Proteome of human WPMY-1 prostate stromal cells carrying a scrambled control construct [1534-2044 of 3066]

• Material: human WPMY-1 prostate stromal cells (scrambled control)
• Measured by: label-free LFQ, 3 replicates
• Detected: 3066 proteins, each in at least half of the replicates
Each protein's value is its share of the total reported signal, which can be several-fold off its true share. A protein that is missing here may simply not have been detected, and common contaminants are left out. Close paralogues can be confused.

| gene | amount (ppm) | detected in |
| --- | --- | --- |
| PPP6C | 59 | 3/3 |
| LPP | 59 | 3/3 |
| TRIP13 | 58 | 3/3 |
| OGT | 58 | 3/3 |
| LAMB1 | 58 | 3/3 |
| PREPL | 58 | 3/3 |
| TNIK | 58 | 3/3 |
| CLPX | 58 | 3/3 |
| CUL4A | 58 | 3/3 |
| SRPK1 | 58 | 3/3 |
| NOSIP | 58 | 3/3 |
| PRKCA | 58 | 3/3 |
| UBFD1 | 58 | 3/3 |
| WDR77 | 57 | 3/3 |
| PPIL1 | 57 | 3/3 |
| COX7A2 | 57 | 3/3 |
| LAMTOR1 | 57 | 3/3 |
| DCTN4 | 57 | 3/3 |
| IGBP1 | 57 | 3/3 |
| MAPRE2 | 57 | 3/3 |
| CEP170 | 57 | 3/3 |
| ATP5PF | 57 | 3/3 |
| AQR | 57 | 3/3 |
| NDRG1 | 57 | 3/3 |
| DHX36 | 57 | 3/3 |
| ZMPSTE24 | 57 | 3/3 |
| PPIH | 57 | 3/3 |
| S100A16 | 57 | 3/3 |
| KIFBP | 57 | 3/3 |
| QSOX2 | 57 | 3/3 |
| MRPL1 | 56 | 3/3 |
| ZNRD2 | 56 | 3/3 |
| CSTF3 | 56 | 3/3 |
| TRIM25 | 56 | 3/3 |
| PRKACA | 56 | 3/3 |
| UBA3 | 56 | 3/3 |
| NNT | 56 | 3/3 |
| SNX12 | 56 | 3/3 |
| NUFIP2 | 56 | 3/3 |
| SIGMAR1 | 56 | 3/3 |
| PGM2 | 56 | 3/3 |
| SNX1 | 56 | 3/3 |
| PDXDC1 | 55 | 3/3 |
| ANKRD17 | 55 | 3/3 |
| OXSR1 | 55 | 3/3 |
| ERO1A | 55 | 3/3 |
| SRRM1 | 55 | 3/3 |
| TJP1 | 55 | 3/3 |
| DHX29 | 55 | 3/3 |
| PDCL3 | 55 | 3/3 |
| TACC3 | 54 | 3/3 |
| RAB10 | 54 | 3/3 |
| TATDN1 | 54 | 3/3 |
| HACD3 | 54 | 3/3 |
| UBTF | 54 | 3/3 |
| NOC2L | 54 | 3/3 |
| CTBP2 | 54 | 3/3 |
| NEDD8 | 54 | 3/3 |
| DHX30 | 53 | 3/3 |
| SNRPB2 | 53 | 3/3 |
| FKBP15 | 53 | 3/3 |
| HP1BP3 | 53 | 3/3 |
| RBM19 | 53 | 3/3 |
| ACADM | 53 | 3/3 |
| ADPGK | 53 | 3/3 |
| COASY | 53 | 3/3 |
| TRAPPC3 | 53 | 3/3 |
| BICD2 | 53 | 3/3 |
| OGFOD1 | 52 | 3/3 |
| HGH1 | 52 | 3/3 |
| SDCBP | 52 | 3/3 |
| ADISSP | 52 | 3/3 |
| MRPS17 | 52 | 3/3 |
| TXNDC12 | 52 | 3/3 |
| MTRR | 52 | 3/3 |
| GTF2F2 | 52 | 3/3 |
| SCRIB | 52 | 3/3 |
| UHRF1 | 52 | 3/3 |
| CHLSN | 52 | 3/3 |
| GALE | 52 | 3/3 |
| TPX2 | 52 | 3/3 |
| SEPHS1 | 52 | 3/3 |
| EIF2B4 | 52 | 3/3 |
| FAM98B | 52 | 3/3 |
| HRAS | 52 | 3/3 |
| MRPL4 | 52 | 3/3 |
| LUC7L3 | 51 | 3/3 |
| ABCF3 | 51 | 3/3 |
| TBRG4 | 51 | 3/3 |
| MOB1A/MOB1B | 51 | 3/3 |
| PREP | 51 | 3/3 |
| SPCS2 | 51 | 3/3 |
| PMM2 | 51 | 3/3 |
| DDX10 | 51 | 3/3 |
| GIPC1 | 51 | 3/3 |
| JMJD6 | 51 | 3/3 |
| GLRX | 51 | 3/3 |
| YTHDF2 | 51 | 3/3 |
| ERC1 | 50 | 3/3 |
| NEK7 | 50 | 3/3 |
| DDX20 | 50 | 3/3 |
| TGM2 | 50 | 3/3 |
| NCAPD3 | 50 | 3/3 |
| IKBIP | 50 | 3/3 |
| NDUFB5 | 50 | 3/3 |
| ELP1 | 50 | 3/3 |
| SEC61A1 | 50 | 3/3 |
| HNRNPLL | 50 | 3/3 |
| NDUFA4 | 50 | 3/3 |
| GOLGA2 | 50 | 3/3 |
| HINT2 | 49 | 3/3 |
| GATD3 | 49 | 3/3 |
| WASHC2A | 49 | 3/3 |
| IDH3G | 49 | 3/3 |
| MRPS22 | 49 | 3/3 |
| VPS29 | 49 | 3/3 |
| SLK | 49 | 3/3 |
| NUP62 | 49 | 3/3 |
| PITHD1 | 49 | 3/3 |
| MPST | 49 | 3/3 |
| MRPL3 | 49 | 3/3 |
| DYNLL2 | 49 | 3/3 |
| BLMH | 48 | 3/3 |
| AFG3L2 | 48 | 3/3 |
| PNN | 48 | 3/3 |
| PDE12 | 48 | 3/3 |
| LSM3 | 48 | 3/3 |
| FKBP2 | 48 | 3/3 |
| NUP50 | 48 | 3/3 |
| POLR1G | 48 | 3/3 |
| AK6 | 48 | 3/3 |
| GTF3C4 | 48 | 3/3 |
| FAM91A1 | 48 | 3/3 |
| H1-10 | 48 | 3/3 |
| LARP4 | 48 | 3/3 |
| LAS1L | 47 | 3/3 |
| PDS5B | 47 | 3/3 |
| HERC4 | 47 | 3/3 |
| MBNL1 | 47 | 3/3 |
| TIPRL | 47 | 3/3 |
| NOP16 | 47 | 3/3 |
| SEMA7A | 47 | 3/3 |
| MPRIP | 47 | 3/3 |
| GNL2 | 47 | 3/3 |
| RPAP3 | 47 | 3/3 |
| WDR82 | 47 | 3/3 |
| GOLIM4 | 47 | 3/3 |
| TPM2 | 47 | 3/3 |
| NUP188 | 47 | 3/3 |
| DYNLT1 | 47 | 3/3 |
| NDUFA10 | 46 | 3/3 |
| PTRH2 | 46 | 3/3 |
| MAP2K1 | 46 | 3/3 |
| PBK | 46 | 3/3 |
| PFDN1 | 46 | 3/3 |
| GTF3C1 | 46 | 3/3 |
| SMARCA4 | 46 | 3/3 |
| AMPD2 | 46 | 3/3 |
| ACOX1 | 46 | 3/3 |
| IARS2 | 46 | 3/3 |
| KPNA3 | 46 | 3/3 |
| RBM12 | 46 | 3/3 |
| TBL2 | 46 | 3/3 |
| USP39 | 46 | 3/3 |
| RIF1 | 46 | 3/3 |
| EEF1E1 | 46 | 3/3 |
| TNC | 46 | 3/3 |
| EPS15L1 | 46 | 3/3 |
| NLE1 | 46 | 3/3 |
| NXN | 46 | 3/3 |
| NDRG3 | 46 | 3/3 |
| PPP3CA | 46 | 3/3 |
| EHD4 | 46 | 3/3 |
| COPS7A | 46 | 3/3 |
| BAIAP2 | 45 | 3/3 |
| NUP85 | 45 | 3/3 |
| MRPL37 | 45 | 3/3 |
| RTN3 | 45 | 3/3 |
| MRPL13 | 45 | 3/3 |
| TM9SF2 | 45 | 3/3 |
| ILKAP | 45 | 3/3 |
| POLD2 | 45 | 3/3 |
| RBM28 | 45 | 3/3 |
| TOMM20 | 45 | 3/3 |
| CETN2 | 44 | 3/3 |
| BMS1 | 44 | 3/3 |
| LYAR | 44 | 3/3 |
| FLOT1 | 44 | 3/3 |
| ATP5MK | 44 | 3/3 |
| NOP10 | 44 | 3/3 |
| MRRF | 44 | 3/3 |
| ZNF622 | 44 | 3/3 |
| GNAI3 | 44 | 3/3 |
| IPO11 | 44 | 3/3 |
| POLDIP3 | 44 | 3/3 |
| USP15 | 44 | 3/3 |
| BYSL | 44 | 3/3 |
| NMD3 | 44 | 3/3 |
| DDX24 | 44 | 3/3 |
| MRPS23 | 44 | 3/3 |
| EXOSC2 | 44 | 3/3 |
| MPI | 43 | 3/3 |
| TMEM33 | 43 | 3/3 |
| GSN | 43 | 3/3 |
| ECI2 | 43 | 3/3 |
| MFAP1 | 43 | 3/3 |
| GTPBP1 | 43 | 3/3 |
| TECR | 43 | 3/3 |
| BCAT1 | 43 | 3/3 |
| TMEM165 | 43 | 3/3 |
| NUBP2 | 43 | 3/3 |
| RAB3GAP2 | 43 | 3/3 |
| UBXN4 | 43 | 3/3 |
| RPS6KA3 | 43 | 3/3 |
| ADNP | 43 | 3/3 |
| ADPRS | 43 | 3/3 |
| GYS1 | 43 | 3/3 |
| MRPL30 | 43 | 3/3 |
| FAM50A/FAM50B | 43 | 3/3 |
| ARMC6 | 42 | 3/3 |
| PEX19 | 42 | 3/3 |
| TP53BP1 | 42 | 3/3 |
| IFI16 | 42 | 3/3 |
| DDX56 | 42 | 3/3 |
| SLC25A22 | 42 | 3/3 |
| GNPNAT1 | 42 | 3/3 |
| LXN | 42 | 3/3 |
| FADD | 42 | 3/3 |
| MRPL45 | 42 | 3/3 |
| NAGK | 42 | 3/3 |
| NLN | 42 | 3/3 |
| HYPK | 42 | 3/3 |
| POLR1A | 42 | 3/3 |
| UCHL3 | 42 | 3/3 |
| PSMB8 | 41 | 3/3 |
| H1-0 | 41 | 3/3 |
| SPATS2L | 41 | 3/3 |
| KPNA1 | 41 | 3/3 |
| AIDA | 41 | 3/3 |
| CLIP1 | 41 | 3/3 |
| SMNDC1 | 41 | 3/3 |
| MTX2 | 41 | 3/3 |
| STX5 | 41 | 3/3 |
| OCIAD1 | 41 | 3/3 |
| ERCC6L | 41 | 3/3 |
| SEH1L | 41 | 3/3 |
| CIP2A | 41 | 3/3 |
| MIX23 | 41 | 3/3 |
| QDPR | 41 | 3/3 |
| NUP35 | 41 | 3/3 |
| NPTN | 41 | 3/3 |
| SNX27 | 41 | 3/3 |
| MEMO1 | 40 | 3/3 |
| PCYT1A | 40 | 3/3 |
| ARL6IP1 | 40 | 3/3 |
| SORD | 40 | 3/3 |
| CISD1 | 40 | 3/3 |
| ARL8A | 40 | 3/3 |
| SRP19 | 40 | 3/3 |
| DNTTIP2 | 40 | 3/3 |
| CDK6 | 40 | 3/3 |
| EXOSC4 | 40 | 3/3 |
| SCARB2 | 40 | 3/3 |
| ARID1A | 40 | 3/3 |
| TIMM13 | 40 | 3/3 |
| KRR1 | 40 | 3/3 |
| MRC2 | 40 | 3/3 |
| H1-1 | 40 | 3/3 |
| ITGAV | 40 | 3/3 |
| PEF1 | 39 | 3/3 |
| ERAP1 | 39 | 3/3 |
| MOV10 | 39 | 3/3 |
| SEC24A | 39 | 3/3 |
| TTN | 39 | 2/3 |
| SCYL1 | 39 | 3/3 |
| CCDC50 | 39 | 3/3 |
| PRPSAP1 | 39 | 3/3 |
| NELFE | 39 | 3/3 |
| MRPL38 | 39 | 3/3 |
| AKT1S1 | 39 | 3/3 |
| RBM27 | 39 | 3/3 |
| AKR7A2 | 39 | 3/3 |
| EXOSC7 | 39 | 3/3 |
| GSK3B | 39 | 3/3 |
| ZC3H18 | 39 | 3/3 |
| PDHA1 | 39 | 3/3 |
| DST | 39 | 3/3 |
| SLTM | 39 | 3/3 |
| ESF1 | 39 | 3/3 |
| SAMM50 | 39 | 3/3 |
| TRIP12 | 39 | 3/3 |
| COPS7B | 39 | 3/3 |
| OGFR | 39 | 3/3 |
| PML | 39 | 3/3 |
| ARHGEF2 | 39 | 3/3 |
| HELLS | 39 | 3/3 |
| LRP1 | 39 | 3/3 |
| PAPSS1 | 38 | 3/3 |
| GOLPH3 | 38 | 3/3 |
| SLC39A14 | 38 | 3/3 |
| COL3A1 | 38 | 3/3 |
| TACO1 | 38 | 3/3 |
| SPCS1 | 38 | 3/3 |
| HDGFL2 | 38 | 3/3 |
| ACBD3 | 38 | 3/3 |
| EXOSC6 | 38 | 3/3 |
| GMFB | 38 | 3/3 |
| RFC3 | 38 | 3/3 |
| RO60 | 38 | 3/3 |
| MAP1LC3B/MAP1LC3B2 | 38 | 3/3 |
| TOR1AIP1 | 38 | 3/3 |
| PPP1R8 | 38 | 3/3 |
| ERBIN | 38 | 3/3 |
| PPM1F | 38 | 3/3 |
| AP1G1 | 38 | 3/3 |
| PLK1 | 38 | 3/3 |
| MRPS18B | 38 | 3/3 |
| TAP1 | 38 | 3/3 |
| NSF | 38 | 3/3 |
| GCLM | 38 | 3/3 |
| SYMPK | 38 | 3/3 |
| UBAP2 | 38 | 3/3 |
| EXOSC5 | 38 | 3/3 |
| ATP6V0D1 | 38 | 3/3 |
| KDM1A | 38 | 3/3 |
| UTP15 | 38 | 3/3 |
| ABHD10 | 38 | 3/3 |
| PLCG1 | 38 | 3/3 |
| TMEM214 | 37 | 3/3 |
| UBLCP1 | 37 | 3/3 |
| ARHGAP17 | 37 | 3/3 |
| PELO | 37 | 3/3 |
| NPC2 | 37 | 3/3 |
| HGS | 37 | 3/3 |
| HIP1 | 37 | 3/3 |
| COX6B1 | 37 | 3/3 |
| FAM98A | 37 | 3/3 |
| GPX8 | 37 | 3/3 |
| CDK11B/CDK11A | 37 | 3/3 |
| DNAJC11 | 37 | 3/3 |
| UBQLN2 | 37 | 3/3 |
| MRPS7 | 37 | 3/3 |
| MESD | 37 | 3/3 |
| SF3B6 | 37 | 3/3 |
| PSMG1 | 37 | 3/3 |
| RAB13 | 37 | 3/3 |
| QKI | 37 | 3/3 |
| THOC1 | 37 | 3/3 |
| PLD3 | 37 | 3/3 |
| HMGCS1 | 37 | 3/3 |
| ADD1 | 37 | 3/3 |
| NUP107 | 37 | 3/3 |
| PPP2R1B | 37 | 3/3 |
| VASN | 37 | 3/3 |
| EIF2B3 | 37 | 3/3 |
| NDUFA13 | 37 | 3/3 |
| SDF4 | 37 | 3/3 |
| MCCC2 | 37 | 3/3 |
| BCAR1 | 36 | 3/3 |
| DSP | 36 | 3/3 |
| ANKFY1 | 36 | 3/3 |
| NOC4L | 36 | 3/3 |
| PITPNA | 36 | 3/3 |
| YTHDF1 | 36 | 3/3 |
| NOC3L | 36 | 3/3 |
| NEXN | 36 | 3/3 |
| DHCR24 | 36 | 3/3 |
| ANXA4 | 36 | 3/3 |
| PVR | 36 | 3/3 |
| CDC42EP1 | 36 | 3/3 |
| SPAG9 | 36 | 3/3 |
| CBFB | 36 | 3/3 |
| SHC1 | 36 | 3/3 |
| PLP2 | 36 | 3/3 |
| LSM7 | 36 | 2/3 |
| TMCO1 | 36 | 3/3 |
| DIS3 | 36 | 3/3 |
| CYP51A1 | 36 | 3/3 |
| CPSF1 | 36 | 3/3 |
| VSX1 | 36 | 2/3 |
| MGST3 | 36 | 3/3 |
| PELP1 | 36 | 3/3 |
| POLR2C | 36 | 3/3 |
| NGDN | 35 | 3/3 |
| ADRM1 | 35 | 3/3 |
| PRRC2A | 35 | 3/3 |
| IDE | 35 | 3/3 |
| PLCB3 | 35 | 3/3 |
| RAB32 | 35 | 3/3 |
| DRG2 | 35 | 3/3 |
| RNF181 | 35 | 3/3 |
| TGFB1I1 | 35 | 3/3 |
| DAP3 | 35 | 3/3 |
| WDR3 | 35 | 3/3 |
| MRPS35 | 35 | 3/3 |
| TRIM56 | 35 | 3/3 |
| PPP6R1 | 35 | 3/3 |
| RAD21 | 35 | 3/3 |
| FN3KRP | 35 | 3/3 |
| FAF1 | 35 | 3/3 |
| CLPB | 35 | 3/3 |
| TBC1D15 | 35 | 3/3 |
| SMN1 | 35 | 3/3 |
| CIAO2B | 35 | 3/3 |
| SZRD1 | 35 | 3/3 |
| PAF1 | 34 | 3/3 |
| GLB1 | 34 | 3/3 |
| PTCD3 | 34 | 3/3 |
| THOC2 | 34 | 3/3 |
| RSF1 | 34 | 3/3 |
| MTHFD2 | 34 | 3/3 |
| ROCK2 | 34 | 3/3 |
| SLC38A2 | 34 | 3/3 |
| SUCLG2 | 34 | 3/3 |
| LIG1 | 34 | 3/3 |
| SMPD4 | 34 | 3/3 |
| USP47 | 34 | 3/3 |
| PIH1D1 | 34 | 3/3 |
| TTC4 | 34 | 3/3 |
| PUS7 | 34 | 3/3 |
| MDN1 | 34 | 3/3 |
| TRIP10 | 34 | 3/3 |
| NCOA5 | 34 | 3/3 |
| RTF2 | 34 | 3/3 |
| RPP30 | 34 | 3/3 |
| HSPA14 | 34 | 3/3 |
| EIF2B1 | 34 | 3/3 |
| SPIN1 | 34 | 3/3 |
| NUDCD1 | 33 | 3/3 |
| ABI1 | 33 | 3/3 |
| WDR26 | 33 | 3/3 |
| MRPL24 | 33 | 3/3 |
| AGK | 33 | 3/3 |
| CDC73 | 33 | 3/3 |
| RRP1 | 33 | 3/3 |
| TXNDC9 | 33 | 3/3 |
| SLC16A1 | 33 | 3/3 |
| RCL1 | 33 | 3/3 |
| DPM1 | 33 | 3/3 |
| PTK7 | 33 | 3/3 |
| CUL3 | 33 | 3/3 |
| TSNAX | 33 | 3/3 |
| ARF5 | 33 | 3/3 |
| HLA-C | 33 | 3/3 |
| ZC3H4 | 33 | 3/3 |
| NCOR2 | 33 | 3/3 |
| DOCK7 | 33 | 3/3 |
| MVD | 33 | 3/3 |
| GPKOW | 33 | 3/3 |
| NUDCD2 | 33 | 3/3 |
| BLVRA | 32 | 3/3 |
| AMOTL2 | 32 | 3/3 |
| DIDO1 | 32 | 3/3 |
| VRK1 | 32 | 3/3 |
| COPS5 | 32 | 3/3 |
| TIMM50 | 32 | 3/3 |
| EIF2B2 | 32 | 3/3 |
| THUMPD1 | 32 | 3/3 |
| SH3GLB2 | 32 | 3/3 |
| DDRGK1 | 32 | 3/3 |
| CIAO1 | 32 | 3/3 |
| CZIB | 32 | 3/3 |
| RRP8 | 32 | 3/3 |
| PIN4 | 32 | 2/3 |
| SFXN3 | 32 | 3/3 |
| MARK3 | 32 | 3/3 |
| ENG | 32 | 3/3 |
| DNAJC13 | 32 | 3/3 |
| GBA1 | 32 | 3/3 |
| NDUFB4 | 32 | 3/3 |
| PYM1 | 32 | 3/3 |
| AGFG1 | 32 | 3/3 |
| MFF | 32 | 3/3 |
| CDC20 | 31 | 3/3 |
| IFT25 | 31 | 3/3 |
| DIMT1 | 31 | 3/3 |
| B2M | 31 | 2/3 |
| PHAX | 31 | 3/3 |
| RRAS2 | 31 | 3/3 |
| NELFB | 31 | 3/3 |
| SRSF5 | 31 | 3/3 |
| MRPL39 | 31 | 3/3 |
| KLC2 | 31 | 3/3 |
| VPS4A | 31 | 3/3 |
| NDUFA7 | 31 | 2/3 |
| COMMD9 | 31 | 3/3 |
| NOL9 | 31 | 3/3 |
| EXOSC1 | 31 | 3/3 |
| SCFD1 | 31 | 3/3 |
| ITGA3 | 31 | 3/3 |
| MAD2L1 | 31 | 3/3 |
| FHL2 | 31 | 3/3 |
| PGP | 31 | 3/3 |
| GYG1 | 31 | 3/3 |
| WDHD1 | 31 | 3/3 |
| TMEM263 | 31 | 3/3 |
| SEC11A | 31 | 3/3 |
| DCTD | 31 | 3/3 |
| NCSTN | 31 | 3/3 |
| PRIM2 | 31 | 3/3 |
| PSMD9 | 31 | 3/3 |
| FNDC3B | 31 | 3/3 |
| WDFY1 | 31 | 3/3 |
| CRNKL1 | 31 | 3/3 |
| MICOS13 | 31 | 3/3 |
| ABHD12 | 31 | 3/3 |
| RHOT2 | 31 | 3/3 |
| DNAAF5 | 31 | 3/3 |
| NFKB2 | 31 | 3/3 |
| EPN1 | 31 | 3/3 |
| HMGA2 | 30 | 3/3 |